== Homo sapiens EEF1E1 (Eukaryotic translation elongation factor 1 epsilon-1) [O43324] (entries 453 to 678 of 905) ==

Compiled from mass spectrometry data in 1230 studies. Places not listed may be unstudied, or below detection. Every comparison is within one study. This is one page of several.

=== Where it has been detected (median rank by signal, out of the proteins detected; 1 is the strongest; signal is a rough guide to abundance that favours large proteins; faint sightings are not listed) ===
- head and neck squamous cell carcinoma tumor | #2400 of 9200 (1 study)
- limbal epithelial stem cells | #1600 of 4100 (1 study)
- Kasumi-1 cells | #1700 of 4500 (3 studies, 1300 to 1700)
- skeletal muscle myotubes | #1500 of 3400 (2 studies, 1200 to 1800)
- ERα-CALUX cells | #1700 of 4700 (1 study)
- paraganglioma | #1500 of 3500 (1 study)
- mammary epithelial and breast cancer cell lines | #1600 of 4300 (1 study)
- SET-2 cells | #1900 of 5900 (1 study)
- THP-1 cells | #1900 of 5900 (13 studies, middle half 1200 to 2700)
- skin tumor | #2000 of 6500 (1 study)
- SeAx cells | #1500 of 3500 (1 study)
- NB4 cells | #1800 of 4900 (2 studies, 1700 to 1800)
- NT2-D1 cells | #1700 of 4800 (1 study)
- cortical neurons | #1200 of 2200 (1 study)
- myocardium | #2000 of 6000 (1 study)
- bone marrow mesenchymal stromal cells | #1800 of 4800 (2 studies, 1600 to 1900)
- coronary artery smooth muscle cells | #1500 of 3600 (2 studies, 1500 to 1600)
- synovial membrane | #2100 of 7000 (1 study)
- peripheral blood leukemia cells | #1900 of 5600 (3 studies, 1800 to 2100)
- cardiac fibroblasts | #1400 of 3200 (2 studies, 1400 to 1500)
- amygdala | #1000 of 1700 (1 study)
- breast cell lines | #1200 of 2300 (1 study)
- Huh-7 Lunet cells | #1300 of 2700 (1 study)
- pheochromocytoma cells | #1500 of 3600 (1 study)
- podocytes | #1300 of 2700 (2 studies, 1100 to 1500)
- H226 cells | #1400 of 3100 (1 study)
- Huh7 cells (Homo sapiens with Dengue virus) | #1100 of 1800 (1 study)
- bile duct | #1700 of 4600 (1 study)
- ocular surface | #1000 of 1600 (1 study)
- bronchial epithelial cells (Homo sapiens with Severe acute respiratory syndrome-related coronavirus) | #1900 of 5400 (1 study)
- H4 cells | #1800 of 5100 (1 study)
- Caco-2 cells (Homo sapiens with Severe acute respiratory syndrome coronavirus 2) | #1800 of 5100 (4 studies, 1400 to 1900)
- MEL202 R625G-DEG cells | #2300 of 7900 (1 study)
- vertebra bone marrow | #1900 of 5400 (1 study)
- macrophages | #1600 of 3900 (1 study)
- esophagus | #2000 of 5800 (3 studies, 1600 to 3500)
- D283 Med cells | #2500 of 9600 (1 study)
- SUIT-2 cells | #1200 of 2100 (1 study)
- mature monocyte-derived dendritic cells | #1600 of 3800 (1 study)
- sensorimotor cortex | #1500 of 3200 (1 study)
- stem cell-derived cardiomyocyte aggregates | #1600 of 4000 (1 study)
- dental pulp stem cells | #1700 of 4400 (1 study)
- A549-ACE2 cells (Homo sapiens with Severe acute respiratory syndrome-related coronavirus) | #2000 of 5700 (1 study)
- ACHN cells | #1500 of 3400 (1 study)
- gingival fibroblasts (Homo sapiens with Human alphaherpesvirus 1) | #1900 of 5200 (1 study)
- CD8+ T cells | #1400 of 2800 (2 studies, 1000 to 1800)
- colon organoids | #1500 of 3300 (3 studies, 920 to 1700)
- acute myeloid leukemia cells | #1700 of 4300 (1 study)
- monocyte-derived mature dendritic cells | #1600 of 3900 (1 study)
- skull bone marrow | #1700 of 4300 (1 study)
- pancreatic ductal adenocarcinoma cells | #1000 of 1400 (1 study)
- MOLT-4 cells | #2000 of 5600 (2 studies, 1900 to 2100)
- KCNR cells | #2500 of 8700 (1 study)
- cancer cell lines | #2200 of 6900 (2 studies, 2100 to 2300)
- thyroid gland | #1700 of 4000 (3 studies, 530 to 2000)
- U1 cells (Homo sapiens with Human immunodeficiency virus 1) | #2100 of 6400 (1 study)
- ACH-3P cells | #1400 of 2600 (1 study)
- KMS-34 cells | #1800 of 4700 (1 study)
- foreskin fibroblasts | #1500 of 3000 (3 studies, 900 to 3400)
- temporal cortex | #1900 of 4800 (2 studies, 1800 to 1900)
- Calu-3 cells | #2300 of 7400 (1 study)
- TEX cells | #2200 of 6800 (1 study)
- KM12L4a cells | #2000 of 5600 (1 study)
- MO3.13 cells | #1500 of 3200 (1 study)
- luminal progenitor cells | #2100 of 5800 (1 study)
- lung adenocarcinoma cells | #2300 of 7100 (2 studies, 980 to 3600)
- keratinocytes | #1700 of 4100 (6 studies, 720 to 2600)
- circulating osteoprogenitor cells | #1400 of 2900 (1 study)
- kidney | #1600 of 3600 (6 studies, 1300 to 1800)
- monocyte-derived mature dendritic cells (Homo sapiens with Human alphaherpesvirus 1) | #1700 of 3900 (1 study)
- dermal fibroblasts | #2000 of 5300 (10 studies, middle half 1600 to 2600)
- colorectal adenoma | #2000 of 5200 (2 studies, 1600 to 2300)
- monocyte-derived macrophages | #2100 of 5700 (7 studies, 1600 to 3800)
- induced neurons | #2100 of 5900 (5 studies, 810 to 2700)
- AMO-1 cells | #1700 of 3900 (2 studies, 1500 to 2000)
- fibroblasts (Homo sapiens with human cytomegalovirus) | #2200 of 6600 (1 study)
- OCI-AML5 cells | #2100 of 5900 (1 study)
- frontal lobe | #1500 of 2900 (1 study)
- stem cell-derived islets | #1900 of 4700 (1 study)
- SW1710 cells | #1400 of 2500 (1 study)
- pancreatic tumor epithelium | #1500 of 3200 (1 study)
- monocytes | #1500 of 3000 (3 studies, 1300 to 2400)
- adipocytes | #1500 of 3000 (1 study)
- chronic lymphocytic leukemia cells | #1700 of 3800 (3 studies, 1500 to 1900)
- MNT-1 cells | #2100 of 5800 (2 studies, 1800 to 2400)
- meibomian gland carcinoma cells | #1700 of 3800 (1 study)
- blood platelets | #1700 of 3700 (2 studies, 1600 to 1700)
- peripheral blood leukocytes | #1800 of 4100 (1 study)
- bronchial epithelial cells (Homo sapiens with Severe acute respiratory syndrome coronavirus 2) | #2000 of 5400 (1 study)
- intrahepatic cholangiocarcinoma cell lines | #1400 of 2700 (1 study)
- UPMM2 cells | #1500 of 3000 (1 study)
- liver | #1900 of 4800 (17 studies, middle half 1700 to 2400)
- UPMM3 cells | #1600 of 3200 (1 study)
- peripheral blood AML blasts | #2100 of 5500 (1 study)
- middle temporal gyrus | #1600 of 3200 (1 study)
- MEG-01 cells | #2400 of 7300 (2 studies, 1400 to 3400)
- CD34+ bone marrow cells | #1800 of 4100 (1 study)
- LM2 cells | #2400 of 7400 (1 study)
- Burkitt lymphoma tumor | #2000 of 4900 (1 study)
- nasal epithelium ALI culture | #1900 of 4300 (1 study)
- HSMM-C3 cells | #1800 of 4100 (1 study)
- EBC-1 cells | #2000 of 5000 (2 studies)
- monocyte-derived mature dendritic cells (Homo sapiens with Human alphaherpesvirus 2) | #1800 of 3900 (1 study)
- iPSC-derived astrocytes | #2400 of 6800 (4 studies, 1700 to 2900)
- synovial fibroblasts | #2200 of 6000 (1 study)
- SCC61 cells | #1700 of 3300 (1 study)
- pancreatic ductal adenocarcinoma xenograft (Homo sapiens with Mus musculus) | #1500 of 2800 (1 study)
- pancreatic stroma | #1300 of 2000 (1 study)
- tear fluid | #1600 of 3100 (3 studies, 1100 to 1800)
- nasal epithelium ALI culture (Homo sapiens with Severe acute respiratory syndrome coronavirus 2) | #1900 of 4300 (1 study)
- heart | #1500 of 2800 (3 studies, 1000 to 2400)
- vertebra | #2200 of 5700 (1 study)
- left ventricle | #2100 of 5000 (5 studies, 1600 to 2600)
- pluripotent stem cell-derived neurons | #1800 of 4100 (1 study)
- 92-1 cells | #1600 of 2900 (1 study)
- KBM-7 cells | #2500 of 7500 (1 study)
- Ishikawa cells | #2100 of 5400 (2 studies, 2100 to 2200)
- SIG-M5 cells | #2200 of 5800 (1 study)
- HFE145 cells | #1400 of 2400 (1 study)
- ARPE-19 cells | #2400 of 6600 (2 studies, 2000 to 2800)
- cervical squamous cell carcinoma cells | #2300 of 6300 (1 study)
- substantia nigra | #2100 of 5000 (2 studies, 1500 to 2700)
- 786-O cells | #1300 of 1900 (2 studies, 1100 to 1400)
- iPSC-derived retinal pigment epithelium | #2600 of 7600 (1 study)
- epithelial cells | #1600 of 2900 (1 study)
- subcutaneous adipose tissue | #2000 of 4800 (2 studies, 920 to 3200)
- iPSC-derived microglia | #2400 of 6700 (2 studies, 2400 to 2500)
- embryoid bodies | #2500 of 7200 (1 study)
- U937 cells | #2300 of 5800 (5 studies, 2000 to 2800)
- lung | #2100 of 4700 (7 studies, 1300 to 4300)
- 1411H cells | #1400 of 2100 (1 study)
- carotid atherosclerotic plaque | #2000 of 4400 (1 study)
- Purkinje cells | #1700 of 3400 (1 study)
- BJ-5ta cells | #2400 of 6400 (1 study)
- pancreatic tumor | #2100 of 5100 (2 studies, 1700 to 2600)
- SK-N-SH cells (Homo sapiens with West Nile virus) | #1700 of 3200 (1 study)
- adipose-derived stem cells | #1700 of 3100 (1 study)
- MRC-5 cells | #2100 of 4700 (2 studies, 800 to 3400)
- CuFi-5 cells | #1800 of 3700 (1 study)
- peripheral blood mononuclear cells | #2400 of 6100 (4 studies, 1900 to 3000)
- brain | #2100 of 4900 (4 studies, 2000 to 2200)
- heart left ventricle | #2500 of 6800 (2 studies, 2100 to 3000)
- bone marrow | #1900 of 3800 (2 studies, 950 to 2800)
- iris | #1600 of 2800 (1 study)
- THP-1 macrophages | #2200 of 5200 (6 studies, 1300 to 4200)
- CD34+ hematopoietic stem/progenitor cells | #2600 of 7000 (1 study)
- WPMY-1 cells | #1700 of 3100 (1 study)
- activated CD4+ T cells | #1800 of 3400 (1 study)
- left ventricle myocardium | #1600 of 2800 (1 study)
- HFFF-TERT fibroblasts (Homo sapiens with Human betaherpesvirus 5) | #2600 of 7000 (2 studies, 2400 to 2800)
- SW1990 cells | #2600 of 7000 (1 study)
- myoblasts | #1600 of 2700 (2 studies, 1300 to 2000)
- MUTZ-3 cells | #2000 of 4200 (1 study)
- Patu-T cells | #1600 of 2800 (1 study)
- BT40 cells | #2100 of 4600 (1 study)
- glioblastoma tumor | #1800 of 3100 (1 study)
- SCC-25 cells | #1800 of 3300 (1 study)
- cartilage chondrocytes | #1700 of 3100 (1 study)
- LS1034 cells | #2800 of 7900 (1 study)
- lymphoblastoid cells | #1900 of 3600 (2 studies, 1800 to 2000)
- neural stem cell spheroids | #1600 of 2600 (1 study)
- colon mucosa | #2100 of 4600 (2 studies, 2000 to 2200)
- NCI-H1650 cells | #1800 of 3300 (1 study)
- SK-N-SH cells (Homo sapiens with Japanese encephalitis virus) | #1800 of 3200 (1 study)
- hepatocyte spheroids | #1800 of 3200 (3 studies, 1600 to 2100)
- Mast97 cells | #3000 of 8700 (1 study)
- OCI-AML3 cells | #2100 of 4300 (3 studies, 1500 to 2400)
- hESC-derived organoids | #2700 of 7200 (1 study)
- oral squamous cell carcinoma | #2200 of 4600 (1 study)
- breast tumor | #2100 of 4100 (5 studies, 1600 to 2300)
- SK-N-SH cells | #1800 of 3300 (1 study)
- iPSC-derived neural cells | #2900 of 8300 (1 study)
- trophectoderm stem cells | #1800 of 3000 (1 study)
- kidney tubules | #2300 of 5000 (1 study)
- pelvis bone marrow | #2400 of 5500 (1 study)
- induced regulatory T cells | #1900 of 3500 (1 study)
- cerebral cortex | #2400 of 5500 (4 studies, 2000 to 4400)
- honeycomb cyst airway | #1900 of 3500 (1 study)
- tumor interstitial fluid | #1500 of 2200 (1 study)
- QH cells | #1900 of 3500 (1 study)
- mature monocyte-derived dendritic cells (Homo sapiens with human herpesvirus 2) | #2000 of 3800 (1 study)
- NUGC-4 cells | #1600 of 2300 (1 study)
- CD3+ T cells | #1800 of 3100 (1 study)
- cortical organoids | #2300 of 4900 (4 studies, 1600 to 2900)
- skin | #2200 of 4500 (4 studies, 1400 to 3000)
- HFFF-TERT fibroblasts (Homo sapiens with Vaccinia virus) | #2700 of 6900 (2 studies, 2100 to 3400)
- bone marrow plasma cells | #2300 of 4900 (2 studies, 1200 to 3400)
- pelvis | #2400 of 5400 (1 study)
- kidney tubulointerstitium | #2700 of 6800 (1 study)
- LM3 cells | #2400 of 5300 (1 study)
- occipital cortex | #2000 of 3800 (1 study)
- myospheres | #1600 of 2500 (1 study)
- skin mast cells | #1800 of 2900 (1 study)
- CD4+CCR6+ T cells | #2400 of 5000 (1 study)
- medulloblastoma | #2900 of 7700 (2 studies, 2200 to 3700)
- iPSC-derived macrophages | #2900 of 7200 (2 studies, 2800 to 2900)
- colon | #2200 of 4300 (3 studies, 1900 to 2400)
- lung tumor | #2300 of 4700 (5 studies, 1300 to 2800)
- HFFF-TERT fibroblasts | #2800 of 6900 (2 studies, 2100 to 3500)
- blood neutrophils | #2200 of 4000 (6 studies, 1400 to 2700)
- HaCaT cells (Homo sapiens with Human alphaherpesvirus 1) | #2600 of 5800 (1 study)
- induced hepatocytes | #2600 of 5900 (1 study)
- NCI-H1568 cells | #2900 of 7200 (1 study)
- gingival crevicular fluid (Homo sapiens with microbial community) | #1700 of 2500 (1 study)
- low-density neutrophils | #1900 of 3100 (1 study)
- skeletal muscle | #2100 of 3700 (2 studies, 2000 to 2200)
- premotor cortex | #2100 of 3700 (1 study)
- amniotic fluid cells | #1800 of 2700 (1 study)
- SU.86.86 cells | #3100 of 7900 (1 study)
- olfactory bulb | #1800 of 2700 (1 study)
- kidney cortex | #2700 of 6200 (1 study)
- right atrium | #2500 of 5200 (2 studies, 2200 to 2900)
- fibroblasts (Homo sapiens with Human betaherpesvirus 5) | #2900 of 6900 (1 study)
- A-498 cells | #2600 of 5300 (2 studies, 1800 to 3300)
- skull | #2500 of 5100 (1 study)
- hepatocytes | #2200 of 4000 (6 studies, 1700 to 3300)
- SW480 and SW620 cells | #2100 of 3700 (1 study)
- transplanted colon organoids | #2400 of 4700 (1 study)
- thymus | #2000 of 3100 (1 study)
- craniopharyngioma | #2100 of 3600 (1 study)
- VCaP cells | #2800 of 6300 (2 studies, 2600 to 3100)
- brown adipocytes | #2000 of 3100 (1 study)
- HFFF-TERT fibroblasts (Homo sapiens with human cytomegalovirus) | #3100 of 7300 (1 study)
- adipose tissue mast cells | #2000 of 3000 (1 study)
- HK-2 cells (Homo sapiens with Severe acute respiratory syndrome coronavirus 2) | #2400 of 4300 (1 study)
- white matter | #3000 of 6900 (1 study)